Title: PF3D7_1403600 – Selenoprotein, Plasmodium falciparum

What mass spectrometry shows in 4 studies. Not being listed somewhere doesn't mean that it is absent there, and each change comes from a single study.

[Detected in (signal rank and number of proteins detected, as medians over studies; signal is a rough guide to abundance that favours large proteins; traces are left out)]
gametocytes [rank 1700 of 4300 (1 study)]
cultured cells (Plasmodium falciparum with Homo sapiens) [rank 1500 of 2500 (1 study)]
cultured cells [rank 2700 of 3900 (2 studies, 2400 to 2900)]
asexual blood stage (Plasmodium falciparum with Homo sapiens) [rank 3600 of 5900 (1 study)]

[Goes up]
Plasmodium falciparum parasites in cultured human red blood cells, whole cell lysate; GID1 knockout vs wild type: 1.9× (n=5)
Plasmodium falciparum parasites in cultured human red blood cells, whole cell lysate; GID2 knockout vs wild type: 1.6× (n=5)